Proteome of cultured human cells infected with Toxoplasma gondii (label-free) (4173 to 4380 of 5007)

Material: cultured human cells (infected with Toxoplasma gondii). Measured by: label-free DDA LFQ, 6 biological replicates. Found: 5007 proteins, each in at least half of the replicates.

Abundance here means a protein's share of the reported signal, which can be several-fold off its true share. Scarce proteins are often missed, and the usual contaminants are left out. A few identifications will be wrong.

| Rank | Gene | Name | Matched species | Amount (ppm) |
| --- | --- | --- | --- | --- |
| 4173 | CXXC1 | CXXC-type zinc finger protein 1 | Homo sapiens | 7.7 |
| 4174 | TGGT1_214270 | Eukaryotic translation initiation factor 5B | Toxoplasma gondii | 7.7 |
| 4175 | GNE | Bifunctional UDP-N-acetylglucosamine 2-epimerase/N-acetylmannosamine kinase | Homo sapiens | 7.7 |
| 4176 | TM9SF2 | Transmembrane 9 superfamily member 2 | Homo sapiens | 7.7 |
| 4177 | TMED4 | Transmembrane emp24 domain-containing protein 4 | Homo sapiens | 7.7 |
| 4178 | EPS15 | Epidermal growth factor receptor substrate 15 | Homo sapiens | 7.7 |
| 4179 | NUP160 | Nuclear pore complex protein Nup160 | Homo sapiens | 7.7 |
| 4180 | MTPAP | Poly(A) RNA polymerase, mitochondrial | Homo sapiens | 7.7 |
| 4181 | ZNF579 | Zinc finger protein 579 | Homo sapiens | 7.7 |
| 4182 | CNOT10 | CCR4-NOT transcription complex subunit 10 | Homo sapiens | 7.7 |
| 4183 | TGGT1_214220 | Uncharacterized protein | Toxoplasma gondii | 7.6 |
| 4184 | SNUPN | Snurportin-1 | Homo sapiens | 7.6 |
| 4185 | TTC5 | Tetratricopeptide repeat protein 5 | Homo sapiens | 7.6 |
| 4186 | GOLPH3 | Golgi phosphoprotein 3 | Homo sapiens | 7.6 |
| 4187 | TGGT1_229930 | p25-alpha family protein | Toxoplasma gondii | 7.6 |
| 4188 | RABEPK | Rab9 effector protein with kelch motifs | Homo sapiens | 7.6 |
| 4189 | TGGT1_272010 | H/ACA ribonucleoprotein complex subunit | Toxoplasma gondii | 7.6 |
| 4190 | KLHDC4 | Kelch domain-containing protein 4 | Homo sapiens | 7.6 |
| 4191 | SCYL1 | N-terminal kinase-like protein | Homo sapiens | 7.6 |
| 4192 | PIGS | GPI-anchor transamidase component PIGS | Homo sapiens | 7.6 |
| 4193 | PIP4K2A | Phosphatidylinositol 5-phosphate 4-kinase type-2 alpha | Homo sapiens | 7.6 |
| 4194 | TGGT1_274060 | 2-oxoglutarate/malate translocase OMT | Toxoplasma gondii | 7.5 |
| 4195 | TAMM41 | Phosphatidate cytidylyltransferase, mitochondrial | Homo sapiens | 7.5 |
| 4196 | TGGT1_285980A | phosphoglucomutase (alpha-D-glucose-1,6-bisphosphate-dependent) | Toxoplasma gondii | 7.5 |
| 4197 | TGGT1_269650 | FFD and TFG box motifs protein | Toxoplasma gondii | 7.5 |
| 4198 | TGGT1_314820 | Putative atp synthase F1, epsilon subunit | Toxoplasma gondii | 7.5 |
| 4199 | GAK | Cyclin-G-associated kinase | Homo sapiens | 7.5 |
| 4200 | ZFPL1 | Zinc finger protein-like 1 | Homo sapiens | 7.5 |
| 4201 | TGGT1_255420 | Immune mapped protein 2 N-terminal domain-containing protein | Toxoplasma gondii | 7.5 |
| 4202 | SAAL1 | Protein SAAL1 | Homo sapiens | 7.5 |
| 4203 | PFKFB3 | 6-phosphofructo-2-kinase/fructose-2,6-bisphosphatase 3 | Homo sapiens | 7.5 |
| 4204 | RAB5B | Ras-related protein Rab-5B | Homo sapiens | 7.5 |
| 4205 | TGGT1_262730 | non-specific serine/threonine protein kinase | Toxoplasma gondii | 7.5 |
| 4206 | MED25 | Mediator of RNA polymerase II transcription subunit 25 | Homo sapiens | 7.5 |
| 4207 | TMSB4X | Thymosin beta-4 | Homo sapiens | 7.5 |
| 4208 | ZBTB33 | Transcriptional regulator Kaiso | Homo sapiens | 7.5 |
| 4209 | ENPP1 | Ectonucleotide pyrophosphatase/phosphodiesterase family member 1 | Homo sapiens | 7.5 |
| 4210 | PHF23 | PHD finger protein 23 | Homo sapiens | 7.5 |
| 4211 | NUDCD3 | NudC domain-containing protein 3 | Homo sapiens | 7.4 |
| 4212 | TGGT1_218920 | Proteasome subunit beta | Toxoplasma gondii | 7.4 |
| 4213 | SPOUT1 | 28S rRNA (uridine-N(3))-methyltransferase | Homo sapiens | 7.4 |
| 4214 | TGGT1_319530 | Splicing factor SF2 | Toxoplasma gondii | 7.4 |
| 4215 | SLC19A1 | Reduced folate transporter | Homo sapiens | 7.4 |
| 4216 | ALKBH3 | Alpha-ketoglutarate-dependent dioxygenase alkB homolog 3 | Homo sapiens | 7.4 |
| 4217 | CHCHD5 | Coiled-coil-helix-coiled-coil-helix domain-containing protein 5 | Homo sapiens | 7.4 |
| 4218 | UBN2 | Ubinuclein-2 | Homo sapiens | 7.4 |
| 4219 | COPRS | Coordinator of PRMT5 and differentiation stimulator | Homo sapiens | 7.4 |
| 4220 | MICOS13 | MICOS complex subunit MIC13 | Homo sapiens | 7.3 |
| 4221 | TGGT1_288750 | Ubiquinol-cytochrome c reductase | Toxoplasma gondii | 7.3 |
| 4222 | CDKAL1 | Threonylcarbamoyladenosine tRNA methylthiotransferase | Homo sapiens | 7.3 |
| 4223 | CACTIN | Splicing factor Cactin | Homo sapiens | 7.3 |
| 4224 | CENPB | Major centromere autoantigen B | Homo sapiens | 7.3 |
| 4225 | CCDC93 | Coiled-coil domain-containing protein 93 | Homo sapiens | 7.3 |
| 4226 | LLPH | Protein LLP homolog | Homo sapiens | 7.3 |
| 4227 | PSMG2 | Proteasome assembly chaperone 2 | Homo sapiens | 7.3 |
| 4228 | NDE1 | Nuclear distribution protein nudE homolog 1 | Homo sapiens | 7.2 |
| 4229 | CITED1 | Cbp/p300-interacting transactivator 1 | Homo sapiens | 7.2 |
| 4230 | RPUSD3 | Mitochondrial mRNA pseudouridine synthase RPUSD3 | Homo sapiens | 7.2 |
| 4231 | POLB | DNA polymerase beta | Homo sapiens | 7.2 |
| 4232 | DPP9 | Dipeptidyl peptidase 9 | Homo sapiens | 7.2 |
| 4233 | MOCS2 | Molybdopterin synthase catalytic subunit | Homo sapiens | 7.2 |
| 4234 | XPO7 | Exportin-7 | Homo sapiens | 7.2 |
| 4235 | CDCA2 | Cell division cycle-associated protein 2 | Homo sapiens | 7.2 |
| 4236 | CARMIL2 | Capping protein, Arp2/3 and myosin-I linker protein 2 | Homo sapiens | 7.2 |
| 4237 | TGGT1_278660 | P-type sodium-transporting ATPase4 | Toxoplasma gondii | 7.2 |
| 4238 | RAF1 | RAF proto-oncogene serine/threonine-protein kinase | Homo sapiens | 7.2 |
| 4239 | COG6 | Conserved oligomeric Golgi complex subunit 6 | Homo sapiens | 7.1 |
| 4240 | CIT | Citron Rho-interacting kinase | Homo sapiens | 7.1 |
| 4241 | MED20 | Mediator of RNA polymerase II transcription subunit 20 | Homo sapiens | 7.1 |
| 4242 | MSH3 | DNA mismatch repair protein Msh3 | Homo sapiens | 7.1 |
| 4243 | NCR3LG1 | Natural cytotoxicity triggering receptor 3 ligand 1 | Homo sapiens | 7.1 |
| 4244 | TMED5 | Transmembrane emp24 domain-containing protein 5 | Homo sapiens | 7.1 |
| 4245 | EXD2 | Exonuclease 3'-5' domain-containing protein 2 | Homo sapiens | 7.1 |
| 4246 | PDZD11 | PDZ domain-containing protein 11 | Homo sapiens | 7.1 |
| 4247 | TFAP4 | Transcription factor AP-4 | Homo sapiens | 7.1 |
| 4248 | SNX18 | Sorting nexin-18 | Homo sapiens | 7 |
| 4249 | COQ9 | Ubiquinone biosynthesis protein COQ9, mitochondrial | Homo sapiens | 7 |
| 4250 | PXN | Paxillin | Homo sapiens | 7 |
| 4251 | RNF5 | E3 ubiquitin-protein ligase RNF5 | Homo sapiens | 7 |
| 4252 | NSMCE4A | Non-structural maintenance of chromosomes element 4 homolog A | Homo sapiens | 7 |
| 4253 | MTERF3 | Transcription termination factor 3, mitochondrial | Homo sapiens | 7 |
| 4254 | ZNHIT2 | Zinc finger HIT domain-containing protein 2 | Homo sapiens | 7 |
| 4255 | MIDEAS | Mitotic deacetylase-associated SANT domain protein | Homo sapiens | 7 |
| 4256 | TMTC3 | Protein O-mannosyl-transferase TMTC3 | Homo sapiens | 7 |
| 4257 | SCAMP4 | Secretory carrier-associated membrane protein 4 | Homo sapiens | 7 |
| 4258 | DPCD | Protein DPCD | Homo sapiens | 7 |
| 4259 | ODR4 | Protein odr-4 homolog | Homo sapiens | 7 |
| 4260 | BUB1 | Mitotic checkpoint serine/threonine-protein kinase BUB1 | Homo sapiens | 7 |
| 4261 | RAB18 | Ras-related protein Rab-18 | Homo sapiens | 7 |
| 4262 | ATP1B1 | Sodium/potassium-transporting ATPase subunit beta-1 | Homo sapiens | 7 |
| 4263 | TGGT1_228290 | Phospholipase/carboxylesterase | Toxoplasma gondii | 7 |
| 4264 | CXorf38 | Uncharacterized protein CXorf38 | Homo sapiens | 7 |
| 4265 | PARD6B | Partitioning defective 6 homolog beta | Homo sapiens | 7 |
| 4266 | IST1 | IST1 homolog | Homo sapiens | 6.9 |
| 4267 | NKIRAS2 | NF-kappa-B inhibitor-interacting Ras-like protein 2 | Homo sapiens | 6.9 |
| 4268 | MAP2K3 | Dual specificity mitogen-activated protein kinase kinase 3 | Homo sapiens | 6.9 |
| 4269 | SELENOH | Selenoprotein H | Homo sapiens | 6.9 |
| 4270 | ATF7IP | Activating transcription factor 7-interacting protein 1 | Homo sapiens | 6.9 |
| 4271 | TMEM214 | Transmembrane protein 214 | Homo sapiens | 6.9 |
| 4272 | LLGL1 | Lethal(2) giant larvae protein homolog 1 | Homo sapiens | 6.9 |
| 4273 | C18orf21 | UPF0711 protein C18orf21 | Homo sapiens | 6.9 |
| 4274 | SMG9 | Nonsense-mediated mRNA decay factor SMG9 | Homo sapiens | 6.9 |
| 4275 | TGGT1_278550 | Elongation factor Tu GTP binding domain-containing protein | Toxoplasma gondii | 6.8 |
| 4276 | TASOR | Protein TASOR | Homo sapiens | 6.8 |
| 4277 | TMX3 | Protein disulfide-isomerase TMX3 | Homo sapiens | 6.8 |
| 4278 | APTX | Aprataxin | Homo sapiens | 6.8 |
| 4279 | CALCOCO1 | Calcium-binding and coiled-coil domain-containing protein 1 | Homo sapiens | 6.8 |
| 4280 | POMK | Protein O-mannose kinase | Homo sapiens | 6.8 |
| 4281 | CLP1 | Polyribonucleotide 5'-hydroxyl-kinase Clp1 | Homo sapiens | 6.8 |
| 4282 | MCRIP2 | MAPK regulated corepressor interacting protein 2 | Homo sapiens | 6.8 |
| 4283 | TGGT1_291630 | Uncharacterized protein | Toxoplasma gondii | 6.8 |
| 4284 | TGGT1_226860 | SAG-related sequence SRS67 | Toxoplasma gondii | 6.8 |
| 4285 | TGGT1_313270 | Uncharacterized protein | Toxoplasma gondii | 6.8 |
| 4286 | CBX2 | Chromobox protein homolog 2 | Homo sapiens | 6.8 |
| 4287 | GLE1 | mRNA export factor GLE1 | Homo sapiens | 6.8 |
| 4288 | RNASEH1 | Ribonuclease H1 | Homo sapiens | 6.8 |
| 4289 | WAC | WW domain-containing adapter protein with coiled-coil | Homo sapiens | 6.7 |
| 4290 | USP33 | Ubiquitin carboxyl-terminal hydrolase 33 | Homo sapiens | 6.7 |
| 4291 | TGGT1_320020 | Transporter, major facilitator family protein | Toxoplasma gondii | 6.7 |
| 4292 | FNTA | Protein farnesyltransferase/geranylgeranyltransferase type-1 subunit alpha | Homo sapiens | 6.7 |
| 4293 | ITSN1 | Intersectin-1 | Homo sapiens | 6.7 |
| 4294 | ZNF428 | Zinc finger protein 428 | Homo sapiens | 6.7 |
| 4295 | ZFAND1 | AN1-type zinc finger protein 1 | Homo sapiens | 6.7 |
| 4296 | TGGT1_275802 | Signal recognition particle subunit SRP72 | Toxoplasma gondii | 6.7 |
| 4297 | SAMM50 | Sorting and assembly machinery component 50 homolog | Homo sapiens | 6.7 |
| 4298 | PTGFRN | Prostaglandin F2 receptor negative regulator | Homo sapiens | 6.7 |
| 4299 | TGGT1_245670 | Pyruvate dehydrogenase E1 component subunit alpha | Toxoplasma gondii | 6.7 |
| 4300 | VTI1A | Vesicle transport through interaction with t-SNAREs homolog 1A | Homo sapiens | 6.7 |
| 4301 | NADK2 | NAD kinase 2, mitochondrial | Homo sapiens | 6.7 |
| 4302 | PRPF18 | Pre-mRNA-splicing factor 18 | Homo sapiens | 6.7 |
| 4303 | TGGT1_248880 | GTPase RAB7 | Toxoplasma gondii | 6.7 |
| 4304 | NUF2 | Kinetochore protein Nuf2 | Homo sapiens | 6.7 |
| 4305 | TGGT1_230850 | Uncharacterized protein | Toxoplasma gondii | 6.7 |
| 4306 | THEM6 | Protein THEM6 | Homo sapiens | 6.6 |
| 4307 | TGGT1_289330 | Ubiquitin carboxyl-terminal hydrolase family 2 protein | Toxoplasma gondii | 6.6 |
| 4308 | ZNF787 | Zinc finger protein 787 | Homo sapiens | 6.6 |
| 4309 | MPP7 | MAGUK p55 subfamily member 7 | Homo sapiens | 6.6 |
| 4310 | ABHD11 | sn-1-specific diacylglycerol lipase ABHD11 | Homo sapiens | 6.6 |
| 4311 | NUP42 | Nucleoporin NUP42 | Homo sapiens | 6.6 |
| 4312 | TGGT1_232050 | DnaJ domain-containing protein | Toxoplasma gondii | 6.6 |
| 4313 | UBE2E1 | Ubiquitin-conjugating enzyme E2 E1 | Homo sapiens | 6.6 |
| 4314 | TGGT1_247460 | DNA sliding clamp PCNA | Toxoplasma gondii | 6.6 |
| 4315 | COG5 | Conserved oligomeric Golgi complex subunit 5 | Homo sapiens | 6.6 |
| 4316 | TRAPPC3 | Trafficking protein particle complex subunit 3 | Homo sapiens | 6.6 |
| 4317 | TGGT1_258950 | Lectin family protein | Toxoplasma gondii | 6.5 |
| 4318 | TGGT1_269690 | Transmembrane protein | Toxoplasma gondii | 6.5 |
| 4319 | CPSF4 | Cleavage and polyadenylation specificity factor subunit 4 | Homo sapiens | 6.5 |
| 4320 | UBE4B | Ubiquitin conjugation factor E4 B | Homo sapiens | 6.5 |
| 4321 | TELO2 | Telomere length regulation protein TEL2 homolog | Homo sapiens | 6.5 |
| 4322 | RPAP1 | RNA polymerase II-associated protein 1 | Homo sapiens | 6.5 |
| 4323 | PCYT2 | Ethanolamine-phosphate cytidylyltransferase | Homo sapiens | 6.5 |
| 4324 | MPLKIP | M-phase-specific PLK1-interacting protein | Homo sapiens | 6.5 |
| 4325 | TGGT1_259660 | orotate phosphoribosyltransferase | Toxoplasma gondii | 6.5 |
| 4326 | TGGT1_290710 | Uncharacterized protein | Toxoplasma gondii | 6.5 |
| 4327 | GTPBP6 | Putative GTP-binding protein 6 | Homo sapiens | 6.5 |
| 4328 | SEPTIN3 | Neuronal-specific septin-3 | Homo sapiens | 6.5 |
| 4329 | CDKN2C | Cyclin-dependent kinase 4 inhibitor C | Homo sapiens | 6.5 |
| 4330 | TUBGCP3 | Gamma-tubulin complex component 3 | Homo sapiens | 6.5 |
| 4331 | ZNF48 | Zinc finger protein 48 | Homo sapiens | 6.5 |
| 4332 | TGGT1_269840 | Proteasome regulatory subunit | Toxoplasma gondii | 6.5 |
| 4333 | EP300 | Histone acetyltransferase p300 | Homo sapiens | 6.5 |
| 4334 | CLSPN | Claspin | Homo sapiens | 6.5 |
| 4335 | RAVER2 | Ribonucleoprotein PTB-binding 2 | Homo sapiens | 6.5 |
| 4336 | TRAPPC8 | Trafficking protein particle complex subunit 8 | Homo sapiens | 6.5 |
| 4337 | ARG2 | Arginase-2, mitochondrial | Homo sapiens | 6.5 |
| 4338 | STX6 | Syntaxin-6 | Homo sapiens | 6.5 |
| 4339 | USP11 | Ubiquitin carboxyl-terminal hydrolase 11 | Homo sapiens | 6.5 |
| 4340 | PDE6D | Retinal rod rhodopsin-sensitive cGMP 3',5'-cyclic phosphodiesterase subunit delta | Homo sapiens | 6.4 |
| 4341 | RCHY1 | RING finger and CHY zinc finger domain-containing protein 1 | Homo sapiens | 6.4 |
| 4342 | RWDD1 | RWD domain-containing protein 1 | Homo sapiens | 6.4 |
| 4343 | TGGT1_260520 | Uncharacterized protein | Toxoplasma gondii | 6.4 |
| 4344 | TGGT1_246560 | V-type proton ATPase subunit G | Toxoplasma gondii | 6.4 |
| 4345 | SHOC2 | Leucine-rich repeat protein SHOC-2 | Homo sapiens | 6.4 |
| 4346 | TGGT1_294710 | RNA recognition motif-containing protein | Toxoplasma gondii | 6.4 |
| 4347 | NF2 | Merlin | Homo sapiens | 6.4 |
| 4348 | SEC11A | Signal peptidase complex catalytic subunit SEC11A | Homo sapiens | 6.4 |
| 4349 | RB1 | Retinoblastoma-associated protein | Homo sapiens | 6.4 |
| 4350 | DHTKD1 | 2-oxoadipate dehydrogenase complex component E1 | Homo sapiens | 6.4 |
| 4351 | HOMER1 | Homer protein homolog 1 | Homo sapiens | 6.4 |
| 4352 | QRSL1 | Glutamyl-tRNA(Gln) amidotransferase subunit A, mitochondrial | Homo sapiens | 6.4 |
| 4353 | CAAP1 | Caspase activity and apoptosis inhibitor 1 | Homo sapiens | 6.4 |
| 4354 | PPP3R1 | Calcineurin subunit B type 1 | Homo sapiens | 6.4 |
| 4355 | SAP30 | Histone deacetylase complex subunit SAP30 | Homo sapiens | 6.4 |
| 4356 | NAA40 | N-alpha-acetyltransferase 40 | Homo sapiens | 6.4 |
| 4357 | METTL14 | N(6)-adenosine-methyltransferase non-catalytic subunit METTL14 | Homo sapiens | 6.4 |
| 4358 | ZBTB11 | Zinc finger and BTB domain-containing protein 11 | Homo sapiens | 6.4 |
| 4359 | TGGT1_214320 | Hexose transporter 1 | Toxoplasma gondii | 6.4 |
| 4360 | VMP1 | Vacuole membrane protein 1 | Homo sapiens | 6.3 |
| 4361 | GTPBP8 | GTP-binding protein 8 | Homo sapiens | 6.3 |
| 4362 | FADD | FAS-associated death domain protein | Homo sapiens | 6.3 |
| 4363 | FAH | Fumarylacetoacetase | Homo sapiens | 6.3 |
| 4364 | TGGT1_261210 | Putative 26s proteasome subunit p55 | Toxoplasma gondii | 6.3 |
| 4365 | IPO11 | Importin-11 | Homo sapiens | 6.3 |
| 4366 | FDFT1 | Squalene synthase | Homo sapiens | 6.3 |
| 4367 | SAMD1 | Sterile alpha motif domain-containing protein 1 | Homo sapiens | 6.3 |
| 4368 | ABLIM1 | Actin-binding LIM protein 1 | Homo sapiens | 6.3 |
| 4369 | AAK1 | Uncharacterized protein FLJ45252 | Homo sapiens | 6.3 |
| 4370 | TTF1 | Transcription termination factor 1 | Homo sapiens | 6.3 |
| 4371 | NSL1 | Kinetochore-associated protein NSL1 homolog | Homo sapiens | 6.3 |
| 4372 | ANAPC16 | Anaphase-promoting complex subunit 16 | Homo sapiens | 6.3 |
| 4373 | TGGT1_291950 | RNA recognition motif-containing protein | Toxoplasma gondii | 6.3 |
| 4374 | NFKBIB | NF-kappa-B inhibitor beta | Homo sapiens | 6.3 |
| 4375 | AFG2B | ATPase family gene 2 protein homolog B | Homo sapiens | 6.3 |
| 4376 | PANK4 | 4'-phosphopantetheine phosphatase | Homo sapiens | 6.3 |
| 4377 | TGGT1_306960 | phenylalanine--tRNA ligase | Toxoplasma gondii | 6.2 |
| 4378 | ITPK1 | Inositol-tetrakisphosphate 1-kinase | Homo sapiens | 6.2 |
| 4379 | TGGT1_259630 | Uncharacterized protein | Toxoplasma gondii | 6.2 |
| 4380 | INF2 | Inverted formin-2 | Homo sapiens | 6.2 |